LOC100820626 – Uncharacterized protein, Glycine max

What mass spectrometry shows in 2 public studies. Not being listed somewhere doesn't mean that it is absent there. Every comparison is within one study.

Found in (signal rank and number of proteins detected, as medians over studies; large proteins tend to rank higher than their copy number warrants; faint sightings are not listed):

  alternative protein food; no. 540 of 4300 (1 study)
  tempeh (microbial community with Glycine max); no. 560 of 1100 (1 study)
  tofu; no. 670 of 1300 (1 study)